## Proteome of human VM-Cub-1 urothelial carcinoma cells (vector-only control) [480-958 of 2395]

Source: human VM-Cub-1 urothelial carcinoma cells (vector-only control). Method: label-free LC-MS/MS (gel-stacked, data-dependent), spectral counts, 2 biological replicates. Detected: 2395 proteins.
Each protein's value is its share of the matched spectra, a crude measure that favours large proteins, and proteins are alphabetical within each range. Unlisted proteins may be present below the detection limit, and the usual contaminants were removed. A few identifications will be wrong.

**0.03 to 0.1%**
- AAAS [Q9NRG9]
- ABCD3 [P28288]
- ABHD10 [Q9NUJ1]
- ACAA1 [P09110]
- ACAD9 [Q9H845]
- ACADM [P11310]
- ACAT2 [Q9BWD1]
- ACBD3 [Q9H3P7]
- ACOT9 [Q9Y305]
- ACOX1 [Q15067]
- ACSL4 [O60488]
- ACTA1 [P68133]
- ADK [P55263]
- AFG3L2 [Q9Y4W6]
- AGRN [O00468]
- AIFM1 [O95831]
- AK3 [Q9UIJ7]
- AK4 [P27144]
- ALCAM [Q13740]
- ALDH2 [P05091]
- ALDH3A1 [P30838]
- ALDH3A2 [P51648]
- ALDH4A1 [P30038]
- ALDH9A1 [P49189]
- ALYREF [Q86V81]
- ANXA3 [P12429]
- AP2M1 [Q96CW1]
- APEH [P13798]
- API5 [Q9BZZ5]
- AQR [O60306]
- ARPC2 [O15144]
- ARPC4 [P59998]
- ASNS [P08243]
- ASPH [Q12797]
- ATAD2 [Q6PL18]
- ATP1B3 [P54709]
- ATP2B1 [P20020]
- ATP5F1C [P36542]
- ATP5MG [O75964]
- ATP5PO [P48047]
- ATP6V0A1 [Q93050]
- ATP6V0D1 [P61421]
- ATP6V1B2 [P21281]
- BAG2 [O95816]
- BCLAF1 [Q9NYF8]
- BOP1 [Q14137]
- BSG [P35613]
- BYSL [Q13895]
- C1QBP [Q07021]
- CAPZA1 [P52907]
- CAPZB [P47756]
- CAT [P04040]
- CBR1 [P16152]
- CCAR1 [Q8IX12]
- CD9 [P21926]
- CDC42 [P60953]
- CDC73 [Q6P1J9]
- CDH3 [P22223]
- CDK1 [P06493]
- CDK5RAP3 [Q96JB5]
- CEBPZ [Q03701]
- CHD4 [Q14839]
- CHERP [Q8IWX8]
- CHORDC1 [Q9UHD1]
- CLIC1 [O00299]
- CLPB [Q9H078]
- CNDP2 [Q96KP4]
- CNOT1 [A5YKK6]
- COL7A1 [Q02388]
- CPNE3 [O75131]
- CPOX [P36551]
- CPSF2 [Q9P2I0]
- CPSF3 [Q9UKF6]
- CPT2 [P23786]
- CSNK2A1 [P68400]
- CSNK2A2 [P19784]
- CSTF3 [Q12996]
- CTSC [P53634]
- CTTN [Q14247]
- CUL4B [Q13620]
- CYB5B [O43169]
- CYP51A1 [Q16850]
- DAZAP1 [Q96EP5]
- DCTN1 [Q14203]
- DDRGK1 [Q96HY6]
- DDX18 [Q9NVP1]
- DDX23 [Q9BUQ8]
- DDX46 [Q7L014]
- DDX51 [Q8N8A6]
- DDX56 [Q9NY93]
- DDX6 [P26196]
- DECR1 [Q16698]
- DHCR24 [Q15392]
- DHX30 [Q7L2E3]
- DIAPH1 [O60610]
- DLAT [P10515]
- DLST [P36957]
- DNAJB1 [P25685]
- DNAJC10 [Q8IXB1]
- DNAJC11 [Q9NVH1]
- DPP3 [Q9NY33]
- DSTN [P60981]
- EBNA1BP2 [Q99848]
- ECH1 [Q13011]
- ECHS1 [P30084]
- ECI2 [O75521]
- ECPAS [Q5VYK3]
- EDC4 [Q6P2E9]
- EEF1D [P29692]
- EHD2 [Q9NZN4]
- EIF2A [Q9BY44]
- EIF2S2 [P20042]
- EIF3G [O75821]
- EIF3H [O15372]
- EIF3J [O75822]
- EIF4A3 [P38919]
- EIF4G2 [P78344]
- EIF5A [P63241]
- EMG1 [Q92979]
- EPB41L2 [O43491]
- EPCAM [P16422]
- ERP29 [P30040]
- ETF1 [P62495]
- FAF2 [Q96CS3]
- FAM120A [Q9NZB2]
- FAM3C [Q92520]
- FANCI [Q9NVI1]
- FAR1 [Q8WVX9]
- FARSA [Q9Y285]
- FARSB [Q9NSD9]
- FEN1 [P39748]
- FKBP10 [Q96AY3]
- FLII [Q13045]
- FLOT2 [Q14254]
- FUBP1 [Q96AE4]
- FUBP3 [Q96I24]
- FUS [P35637]
- GALNT2 [Q10471]
- GBF1 [Q92538]
- GFM2 [Q969S9]
- GLB1 [P16278]
- GLG1 [Q92896]
- GLS [O94925]
- GMPS [P49915]
- GNAS [P63092]
- GOLGB1 [Q14789]
- GOT1 [P17174]
- GRHPR [Q9UBQ7]
- GTF3C3 [Q9Y5Q9]
- GTF3C4 [Q9UKN8]
- H3C1 [P68431]
- HADHB [P55084]
- HK2 [P52789]
- HNRNPA0 [Q13151]
- HNRNPH3 [P31942]
- HPDL [Q96IR7]
- HSDL2 [Q6YN16]
- HTATSF1 [O43719]
- IDH1 [O75874]
- IDH3A [P50213]
- IDH3B [O43837]
- IGF2R [P11717]
- INTS1 [Q8N201]
- IPO4 [Q8TEX9]
- ITCH [Q96J02]
- ITGA2 [P17301]
- ITGAV [P06756]
- ITPR3 [Q14573]
- KDM1A [O60341]
- KDM2A [Q9Y2K7]
- KPNA3 [O00505]
- KPNA4 [O00629]
- KPNA6 [O60684]
- KTN1 [Q86UP2]
- L2HGDH [Q9H9P8]
- LAMA3 [Q16787]
- LAMC2 [Q13753]
- LARP1 [Q6PKG0]
- LARS1 [Q9P2J5]
- LBR [Q14739]
- LDLR [P01130]
- LETM1 [O95202]
- LMAN2 [Q12907]
- LRP1 [Q07954]
- LRRC59 [Q96AG4]
- LSG1 [Q9H089]
- MACROH2A1 [O75367]
- MAN2A1 [Q16706]
- MANF [P55145]
- MAPRE1 [Q15691]
- MCM4 [P33991]
- MCM5 [P33992]
- ME2 [P23368]
- MET [P08581]
- MGST1 [P10620]
- MRE11 [P49959]
- MRPL37 [Q9BZE1]
- MRPL44 [Q9H9J2]
- MRPS22 [P82650]
- MRPS27 [Q92552]
- MTCH2 [Q9Y6C9]
- MVP [Q14764]
- MYBBP1A [Q9BQG0]
- MYL12A [P19105]
- MYL6 [P60660]
- MYO1B [O43795]
- MYO1D [O94832]
- NAA15 [Q9BXJ9]
- NAMPT [P43490]
- NAP1L1 [P55209]
- NAP1L4 [Q99733]
- NCAPD2 [Q15021]
- NCAPG [Q9BPX3]
- NDUFA9 [Q16795]
- NDUFS2 [O75306]
- NDUFV1 [P49821]
- NME1 [P15531]
- NOC2L [Q9Y3T9]
- NOC4L [Q9BVI4]
- NOL11 [Q9H8H0]
- NOL6 [Q9H6R4]
- NOP56 [O00567]
- NOP58 [Q9Y2X3]
- NPM3 [O75607]
- NQO1 [P15559]
- NT5E [P21589]
- NUDT5 [Q9UKK9]
- NUP153 [P49790]
- NUP188 [Q5SRE5]
- NUP214 [P35658]
- NUP54 [Q7Z3B4]
- NUP85 [Q9BW27]
- NUP88 [Q99567]
- NUP93 [Q8N1F7]
- NXF1 [Q9UBU9]
- OCIAD1 [Q9NX40]
- OGT [O15294]
- OSBPL8 [Q9BZF1]
- OTUB1 [Q96FW1]
- PABPC4 [Q13310]
- PAK2 [Q13177]
- PARK7 [Q99497]
- PC [P11498]
- PCBP1 [Q15365]
- PCBP2 [Q15366]
- PCNA [P12004]
- PDHB [P11177]
- PDLIM1 [O00151]
- PDPR [Q8NCN5]
- PDS5A [Q29RF7]
- PELP1 [Q8IZL8]
- PGAM5 [Q96HS1]
- PGD [P52209]
- PGRMC1 [O00264]
- PIGS [Q96S52]
- PKP2 [Q99959]
- PLOD1 [Q02809]
- PLXNB2 [O15031]
- PNP [P00491]
- POLDIP2 [Q9Y2S7]
- POR [P16435]
- POTEJ [P0CG39]
- PPA2 [Q9H2U2]
- PPL [O60437]
- PPP2R2A [P63151]
- PPP6C [O00743]
- PPP6R3 [Q5H9R7]
- PRDX3 [P30048]
- PRPF4 [O43172]
- PRPF40A [O75400]
- PRPF6 [O94906]
- PRPS1 [P60891]
- PRXL2A [Q9BRX8]
- PSMA1 [P25786]
- PSMA2 [P25787]
- PSMA3 [P25788]
- PSMA4 [P25789]
- PSMA6 [P60900]
- PSMA7 [O14818]
- PSMB1 [P20618]
- PSMB2 [P49721]
- PSMC5 [P62195]
- PSMC6 [P62333]
- PSMD1 [Q99460]
- PSMD13 [Q9UNM6]
- PSMD3 [O43242]
- PSMD5 [Q16401]
- PSME3 [P61289]
- PSPC1 [Q8WXF1]
- PTCD3 [Q96EY7]
- PTGES2 [Q9H7Z7]
- PTGES3 [Q15185]
- PTPN1 [P18031]
- PYCR2 [Q96C36]
- QSOX2 [Q6ZRP7]
- RAB10 [P61026]
- RAB11B [Q15907]
- RAB18 [Q9NP72]
- RAB21 [Q9UL25]
- RAB5C [P51148]
- RAC2 [P15153]
- RACGAP1 [Q9H0H5]
- RAD21 [O60216]
- RAE1 [P78406]
- RALY [Q9UKM9]
- RBBP4 [Q09028]
- RBM17 [Q96I25]
- RBM39 [Q14498]
- RBM4 [Q9BWF3]
- RCC1 [P18754]
- RCC2 [Q9P258]
- RECQL [P46063]
- RHOA [P61586]
- RHOT2 [Q8IXI1]
- RMDN1 [Q96DB5]
- RNH1 [P13489]
- RPL11 [P62913]
- RPL15 [P61313]
- RPL18A [Q02543]
- RPL3 [P39023]
- RPL30 [P62888]
- RPL5 [P46777]
- RPL6 [Q02878]
- RPRD2 [Q5VT52]
- RPS11 [P62280]
- RPS12 [P25398]
- RPS13 [P62277]
- RPS14 [P62263]
- RPS15A [P62244]
- RPS18 [P62269]
- RPS27A [P62979]
- RPS3A [P61247]
- RPS5 [P46782]
- RPS7 [P62081]
- RPS8 [P62241]
- RPS9 [P46781]
- RSL1D1 [O76021]
- SACM1L [Q9NTJ5]
- SAP18 [O00422]
- SART3 [Q15020]
- SCD [O00767]
- SCFD1 [Q8WVM8]
- SCP2 [P22307]
- SEC11A [P67812]
- SEPTIN2 [Q15019]
- SEPTIN7 [Q16181]
- SEPTIN9 [Q9UHD8]
- SERPINB5 [P36952]
- SET [Q01105]
- SF1 [Q15637]
- SH3BP4 [Q9P0V3]
- SIN3A [Q96ST3]
- SKIC8 [Q9GZS3]
- SLC25A10 [Q9UBX3]
- SLC25A11 [Q02978]
- SLC25A12 [O75746]
- SLC25A6 [P12236]
- SLC2A1 [P11166]
- SMC2 [O95347]
- SMC4 [Q9NTJ3]
- SNRNP40 [Q96DI7]
- SNRPA [P09012]
- SNRPA1 [P09661]
- SNRPB [P14678]
- SNRPD1 [P62314]
- SNU13 [P55769]
- SOD2 [P04179]
- SORD [Q00796]
- SPTLC1 [O15269]
- SQSTM1 [Q13501]
- SRC [P12931]
- SRP68 [Q9UHB9]
- SRPRA [P08240]
- SRPRB [Q9Y5M8]
- SRRM2 [Q9UQ35]
- SRRT [Q9BXP5]
- SRSF10 [O75494]
- SRSF6 [Q13247]
- SRSF7 [Q16629]
- SSBP1 [Q04837]
- STK24 [Q9Y6E0]
- SUCLG2 [Q96I99]
- SUGT1 [Q9Y2Z0]
- SUPT5H [O00267]
- SUPT6H [Q7KZ85]
- SVIL [O95425]
- TALDO1 [P37837]
- TARDBP [Q13148]
- TARS2 [Q9BW92]
- TBL1XR1 [Q9BZK7]
- TBRG4 [Q969Z0]
- TCOF1 [Q13428]
- TECR [Q9NZ01]
- THBS1 [P07996]
- THOC1 [Q96FV9]
- TJP2 [Q9UDY2]
- TMED10 [P49755]
- TMED7 [Q9Y3B3]
- TMOD3 [Q9NYL9]
- TMX2 [Q9Y320]
- TNKS1BP1 [Q9C0C2]
- TOP2A [P11388]
- TOR1AIP1 [Q5JTV8]
- TP63 [Q9H3D4]
- TPM4 [P67936]
- TPT1 [P13693]
- TRA2B [P62995]
- TRIM25 [Q14258]
- TRIM29 [Q14134]
- TRIP13 [Q15645]
- TUBB4B [P68371]
- U2AF1 [Q01081]
- UBAP2L [Q14157]
- UBR4 [Q5T4S7]
- UBR5 [O95071]
- UCHL5 [Q9Y5K5]
- UHRF1 [Q96T88]
- UNC45A [Q9H3U1]
- UQCRFS1 [P47985]
- URB1 [O60287]
- URB2 [Q14146]
- USO1 [O60763]
- USP10 [Q14694]
- USP39 [Q53GS9]
- USP7 [Q93009]
- UTP15 [Q8TED0]
- UTP4 [Q969X6]
- UTRN [P46939]
- VAPA [Q9P0L0]
- VIM [P08670]
- VIRMA [Q69YN4]
- VWA8 [A3KMH1]
- WDR1 [O75083]
- WDR11 [Q9BZH6]
- WDR3 [Q9UNX4]
- WDR36 [Q8NI36]
- WDR43 [Q15061]
- WDR75 [Q8IWA0]
- XAB2 [Q9HCS7]
- YARS1 [P54577]
- YARS2 [Q9Y2Z4]
- YLPM1 [P49750]
- YME1L1 [Q96TA2]
- YWHAE [P62258]
- YWHAG [P61981]
- YWHAH [Q04917]
- YWHAQ [P27348]
- ZC3HAV1 [Q7Z2W4]
- ZCCHC8 [Q6NZY4]
- ZFR [Q96KR1]
- ZMYND8 [Q9ULU4]

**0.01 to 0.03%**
- ALDOC [P09972]
- ANP32A [P39687]
- AP1G1 [O43747]
- BRIX1 [Q8TDN6]
- CLPX [O76031]
- DCTN2 [Q13561]
- EIF4B [P23588]
- GET3 [O43681]
- GTF3C1 [Q12789]
- LAMC1 [P11047]
- MBOAT7 [Q96N66]
- NPLOC4 [Q8TAT6]
- NUP107 [P57740]
- OSBP [P22059]
- PFKP [Q01813]
- PPIF [P30405]
- PSMC1 [P62191]
- PSMD6 [Q15008]
- RBM10 [P98175]
- RPL10 [P27635]
- RPP30 [P78346]
- SNRPD3 [P62318]
- SURF4 [O15260]
- TIAL1 [Q01085]
- TMX1 [Q9H3N1]
- TRMT10C [Q7L0Y3]
- WARS1 [P23381]
- WDR12 [Q9GZL7]